TEX2, Testis-expressed protein 2, Homo sapiens (entries 1 to 203 of 407)

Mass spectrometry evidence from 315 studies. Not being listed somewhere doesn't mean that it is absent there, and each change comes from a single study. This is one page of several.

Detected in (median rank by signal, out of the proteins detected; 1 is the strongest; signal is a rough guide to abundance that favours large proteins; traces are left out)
• PEO1 cells  no. 550 of 6300 (1 study)
• iPSC-derived retinal pigment epithelium  no. 670 of 7600 (1 study)
• aortic smooth muscle cells  no. 690 of 5300 (1 study)
• thoracic aorta  no. 940 of 6800 (1 study)
• retinal pigment epithelium  no. 1100 of 7100 (1 study)
• prefrontal cortex  no. 1300 of 8500 (1 study)
• N/TERT-1 keratinocytes  no. 1400 of 6900 (1 study)
• 451Lu cells  no. 1100 of 4000 (1 study)
• K029A cells  no. 1400 of 6600 (1 study)
• iPSC-derived macrophages  no. 1700 of 9100 (1 study)
• ARPE-19 cells  no. 1800 of 8300 (1 study)
• glioma stem cells  no. 1600 of 7000 (3 studies, 1600 to 4700)
• THP-1 macrophages (Homo sapiens with Vaccinia virus)  no. 1700 of 7200 (1 study)
• OV231 cells  no. 1700 of 7200 (1 study)
• urothelial cells  no. 1700 of 7500 (1 study)
• urothelial cells (Homo sapiens with BK polyomavirus)  no. 1700 of 7500 (1 study)
• BT-20 cells  no. 1800 of 8100 (1 study)
• valve interstitial cells  no. 1900 of 7600 (1 study)
• platelets  no. 1300 of 3500 (3 studies, 1200 to 2200)
• UT-7 cells  no. 1800 of 5900 (1 study)
• blood platelets  no. 1400 of 3700 (2 studies, 1000 to 1800)
• DAOY cells  no. 2000 of 7000 (1 study)
• cerebral organoids  no. 2100 of 7300 (2 studies, 400 to 3700)
• iPSC-derived astrocytes (Homo sapiens with JC polyomavirus)  no. 2100 of 7600 (1 study)
• myotubes  no. 1700 of 4800 (1 study)
• AML cells  no. 1900 of 5800 (2 studies, 1000 to 2700)
• ERα-CALUX cells  no. 1700 of 4700 (1 study)
• AGS cells  no. 1800 of 5200 (2 studies, 1700 to 1900)
• liver metastasis  no. 2100 of 7000 (1 study)
• fibroblasts (Homo sapiens with Human betaherpesvirus 5)  no. 2100 of 6900 (1 study)
• HFFF-TERT fibroblasts (Homo sapiens with Human betaherpesvirus 5)  no. 2200 of 7000 (2 studies, 2000 to 2300)
• HFFF-TERT fibroblasts  no. 2200 of 6900 (2 studies, 2100 to 2300)
• MEL202 R625G-DEG cells  no. 2400 of 7900 (1 study)
• HFFF-TERT fibroblasts (Homo sapiens with Vaccinia virus)  no. 2300 of 6900 (2 studies, 2200 to 2300)
• D283 Med cells  no. 2900 of 9600 (1 study)
• HMC3 cells  no. 2700 of 8100 (2 studies, 1300 to 4100)
• OV81.2 cells  no. 2600 of 7200 (1 study)
• fibroblasts (Homo sapiens with Murine respirovirus)  no. 2700 of 7300 (1 study)
• fibroblasts  no. 2700 of 7300 (3 studies, 2300 to 4200)
• soleus muscle  no. 2400 of 5800 (1 study)
• KCNR cells  no. 3000 of 8700 (1 study)
• RH36 cells  no. 2100 of 4300 (1 study)
• HEL92.1.7 cells  no. 2500 of 5800 (1 study)
• T-ALL cells  no. 2800 of 7500 (1 study)
• THP-1 macrophages  no. 2600 of 6300 (2 studies, 1800 to 3500)
• bone marrow mesenchymal stromal cells  no. 2500 of 5800 (1 study)
• Mono-Mac-6 cells  no. 2600 of 6000 (1 study)
• foreskin fibroblasts  no. 2900 of 7200 (1 study)
• SET-2 cells  no. 2600 of 5900 (1 study)
• HSMM-C3 cells  no. 2200 of 4100 (1 study)
• iris  no. 1800 of 2800 (1 study)
• HaCaT cells (Homo sapiens with Human alphaherpesvirus 1)  no. 2800 of 6600 (1 study)
• Caco-2 cells  no. 2600 of 5800 (2 studies, 190 to 5000)
• MM6 cells  no. 2600 of 5900 (1 study)
• JJN-3 cells  no. 3200 of 8400 (1 study)
• renal proximal tubular epithelial cells  no. 3000 of 7500 (1 study)
• renal proximal tubular epithelial cells (Homo sapiens with BK polyomavirus)  no. 3000 of 7500 (1 study)
• KYSE-270 cells  no. 3200 of 8300 (1 study)
• mesenchymal stem cells  no. 2900 of 6900 (2 studies, 2200 to 3600)
• MCF7 and T47D cells  no. 3000 of 7400 (1 study)
• Huh7 cells (Homo sapiens with MERS coronavirus)  no. 2900 of 6900 (1 study)
• pancreatic tumor  no. 3100 of 7600 (1 study)
• fibroblasts (Homo sapiens with human cytomegalovirus)  no. 2900 of 6600 (1 study)
• MCF-7 cells  no. 3000 of 7300 (14 studies, middle half 2500 to 4400)
• organotypic epidermis  no. 2900 of 6700 (1 study)
• MCF10A cells  no. 3300 of 8400 (2 studies, 3000 to 3600)
• cultured cancer cells  no. 3300 of 8300 (1 study)
• kidney tubular epithelial cells  no. 3500 of 9200 (1 study)
• IMR-90 cells  no. 3300 of 8100 (1 study)
• NCI-H929 cells  no. 3400 of 8500 (1 study)
• left atrium  no. 2700 of 5300 (1 study)
• substantia nigra  no. 2700 of 5200 (1 study)
• HFFF2 cells  no. 3000 of 6700 (1 study)
• testis  no. 2800 of 5700 (1 study)
• OVCAR-8 cells  no. 2900 of 6300 (2 studies, 2100 to 3800)
• NB1 cells  no. 3400 of 8300 (2 studies, 3100 to 3700)
• THP-1 cells  no. 2900 of 6000 (6 studies, 1200 to 4200)
• NCI-H1568 cells  no. 3200 of 7200 (1 study)
• GP2d cells  no. 3000 of 6200 (1 study)
• A549 cells (Homo sapiens with Influenza A virus)  no. 3500 of 8600 (1 study)
• SUM159PT cells  no. 3200 of 7200 (1 study)
• LM2 cells  no. 3300 of 7400 (1 study)
• PL-21 cells  no. 2900 of 5700 (1 study)
• pancreatic cancer cells  no. 2900 of 5900 (2 studies, 1800 to 4100)
• skin  no. 2200 of 3400 (1 study)
• mesangial cells  no. 3200 of 6800 (1 study)
• BT-549 cells  no. 3400 of 7500 (1 study)
• monocyte-derived macrophages  no. 3000 of 5900 (3 studies, 1800 to 3500)
• K562 cells  no. 3000 of 5900 (5 studies, 1100 to 4200)
• Hs 578T cells  no. 2900 of 5600 (2 studies, 2300 to 3600)
• OCI-AML3 cells  no. 2800 of 5100 (2 studies, 2000 to 3600)
• right atrium  no. 2900 of 5200 (2 studies, 2700 to 3100)
• TT cells  no. 3600 of 8100 (1 study)
• HFFF2 cells (Homo sapiens with Human betaherpesvirus 5)  no. 3300 of 6800 (1 study)
• liver  no. 3300 of 6600 (4 studies, 1700 to 4300)
• PC-3 cells  no. 3500 of 7500 (5 studies, 2400 to 5200)
• HFFF-TERT fibroblasts (Homo sapiens with human cytomegalovirus)  no. 3100 of 5800 (1 study)
• MM.1S cells  no. 3200 of 5900 (3 studies, 610 to 3600)
• MAST109 cells  no. 3900 of 8700 (1 study)
• gastric cancer cell lines  no. 3600 of 7500 (1 study)
• OVCAR-3 cells  no. 3900 of 8700 (2 studies, 2100 to 5600)
• RD cells  no. 3700 of 7700 (2 studies, 2500 to 4900)
• DKFZ-BT40 cells  no. 3200 of 5600 (1 study)
• iPSC-derived neural cells  no. 3900 of 8300 (1 study)
• hippocampus  no. 2900 of 4700 (2 studies, 2700 to 3200)
• iPSC-derived astrocytes  no. 3500 of 6800 (4 studies, 2000 to 4700)
• SaOS-2 cells  no. 3600 of 7000 (1 study)
• HepG2 cells  no. 3800 of 7800 (7 studies, 3100 to 5400)
• Mast97 cells  no. 4000 of 8700 (1 study)
• iPSC-derived cardiomyocytes  no. 3400 of 6200 (3 studies, 3400 to 4200)
• ML-2 cells  no. 3300 of 5800 (1 study)
• KG-1a cells  no. 3400 of 6000 (1 study)
• Kasumi-1 cells  no. 3300 of 5900 (1 study)
• U2OS cells  no. 3800 of 7600 (7 studies, 2600 to 6000)
• WM239A cells  no. 3700 of 7200 (1 study)
• MEG-01 cells  no. 3700 of 7300 (2 studies, 3600 to 3900)
• NCI-H660 cells  no. 4300 of 9500 (1 study)
• LX-2 cells  no. 3800 of 7300 (2 studies, 3700 to 3900)
• HCCLM3 cells  no. 3400 of 5800 (1 study)
• MOLM-13 cells  no. 3900 of 7600 (2 studies, 3100 to 4700)
• cultured breast cell line  no. 3700 of 6900 (1 study)
• OKF6/TERT1 cells  no. 2900 of 4100 (1 study)
• HL-60 cells  no. 3400 of 5700 (1 study)
• SIG-M5 cells  no. 3400 of 5800 (1 study)
• synovial fibroblasts  no. 3500 of 6000 (1 study)
• GAMG cells  no. 3800 of 7000 (2 studies, 3400 to 4200)
• white matter  no. 3800 of 6900 (1 study)
• left ventricle  no. 3400 of 5600 (2 studies, 3000 to 3900)
• RS4;11 cells  no. 3500 of 5800 (1 study)
• Jurkat cells  no. 4000 of 7700 (3 studies, 3700 to 4400)
• SD-1 cells  no. 3500 of 5700 (1 study)
• pericytes  no. 3700 of 6500 (1 study)
• perirhinal cortex  no. 3200 of 4900 (1 study)
• U937 cells  no. 3500 of 5800 (5 studies, 3000 to 4000)
• A375 cells  no. 4400 of 9000 (1 study)
• SH-SY5Y cells  no. 4300 of 8600 (8 studies, middle half 3700 to 4600)
• skin fibroblasts  no. 4000 of 7300 (2 studies, 2100 to 5900)
• skeletal muscle  no. 3300 of 5100 (1 study)
• KG-1 cells  no. 3600 of 6000 (1 study)
• NB4 cells  no. 3600 of 6000 (1 study)
• temporal cortex  no. 3400 of 5300 (1 study)
• bladder cancer cell lines  no. 3300 of 4900 (1 study)
• pericytes (Homo sapiens with Human immunodeficiency virus 1 with Severe acute respiratory syndrome coronavirus 2)  no. 3800 of 6500 (1 study)
• pericytes (Homo sapiens with Severe acute respiratory syndrome coronavirus 2)  no. 3800 of 6500 (1 study)
• MDA-MB-231 cells  no. 4200 of 7700 (7 studies, 3200 to 6200)
• T24 cells  no. 4200 of 7700 (2 studies, 3400 to 5000)
• midbrain organoids  no. 3800 of 6300 (1 study)
• HCT116 cells  no. 4000 of 6700 (7 studies, 3400 to 6000)
• hepatocytes  no. 3500 of 5200 (1 study)
• breast tumor  no. 3700 of 5700 (2 studies, 3200 to 4100)
• HaCaT cells  no. 4400 of 8100 (2 studies, 3000 to 5700)
• U1 cells (Homo sapiens with Human immunodeficiency virus 1)  no. 3900 of 6400 (1 study)
• brain  no. 3900 of 6300 (1 study)
• keratinocytes  no. 3400 of 4900 (1 study)
• OCI-AML2 cells  no. 3800 of 6100 (1 study)
• cerebral cortex  no. 3700 of 5600 (3 studies, 3400 to 4400)
• RKO cells  no. 3800 of 5900 (1 study)
• CA1 region of hippocampus  no. 3600 of 5300 (1 study)
• MDA-MB-468 cells  no. 4600 of 8800 (2 studies, 3700 to 5500)
• embryoid bodies  no. 4200 of 7200 (1 study)
• MV4-11 cells  no. 4100 of 6700 (3 studies, 3300 to 5100)
• MIA PaCa-2 cells  no. 4000 of 6500 (4 studies, 3200 to 5000)
• NALM-6 cells  no. 4500 of 8100 (1 study)
• HEK293 cells  no. 4600 of 8400 (10 studies, middle half 2700 to 5500)
• induced pluripotent stem cells  no. 4300 of 7200 (1 study)
• dermal microvascular endothelial cells  no. 4100 of 6500 (1 study)
• HAP1 cells  no. 4600 of 8300 (2 studies, 4300 to 5000)
• 1321N1 cells  no. 5300 of 11000 (1 study)
• glioblastoma cells  no. 4300 of 7200 (3 studies, 4100 to 4300)
• KBM-7 cells  no. 4400 of 7500 (1 study)
• LNCaP cells  no. 4000 of 6300 (3 studies, 3400 to 4100)
• Huh7 cells (Homo sapiens with SARS coronavirus)  no. 4100 of 6500 (1 study)
• cortical organoids  no. 4000 of 6100 (1 study)
• embryonic stem cells  no. 4800 of 8900 (1 study)
• Huh7 cells  no. 4400 of 7600 (5 studies, 3000 to 6100)
• HEL cells  no. 3800 of 5500 (1 study)
• peripheral blood mononuclear cells  no. 4000 of 6300 (1 study)
• induced neurons  no. 4500 of 7800 (2 studies, 3400 to 5700)
• adrenal gland  no. 4300 of 6900 (2 studies, 3800 to 4700)
• Huh7 cells (Homo sapiens with Severe acute respiratory syndrome coronavirus 2)  no. 4500 of 7600 (1 study)
• ME-1 cells  no. 4000 of 5800 (1 study)
• SU.86.86 cells  no. 4600 of 7900 (1 study)
• dermal fibroblasts  no. 4200 of 6400 (3 studies, 3400 to 5000)
• HT-1080 cells  no. 4800 of 8500 (2 studies, 4300 to 5400)
• HEK293T cells  no. 4800 of 8300 (6 studies, 470 to 6900)
• LS180 cells  no. 5500 of 11000 (1 study)
• A549 cells  no. 4700 of 7900 (5 studies, 4500 to 5100)
• microglia  no. 4500 of 7200 (1 study)
• SW620 cells  no. 4600 of 7300 (2 studies, 4400 to 4700)
• EOL-1 cells  no. 4100 of 5900 (1 study)
• SKM-1 cells  no. 4100 of 6000 (1 study)
• colorectal cancer organoids  no. 4300 of 6400 (1 study)
• pancreatic neuroendocrine neoplasm  no. 4500 of 7000 (1 study)
• A549-ACE2 cells (Homo sapiens with Severe acute respiratory syndrome coronavirus 2)  no. 4300 of 6300 (1 study)
• enteroids  no. 4300 of 6300 (1 study)
• exocrine pancreas  no. 4500 of 6700 (1 study)
• kidney  no. 4400 of 6400 (1 study)
• SK-MEL-28 cells  no. 5700 of 11000 (1 study)
• Calu-3 cells  no. 4800 of 7400 (1 study)
• 1BR3-hTERT cells  no. 4900 of 7400 (1 study)
• 293T cells (Homo sapiens with Severe acute respiratory syndrome coronavirus 2)  no. 5000 of 7600 (1 study)
• 293T cells  no. 5000 of 7600 (1 study)
• synovial membrane  no. 4800 of 7000 (1 study)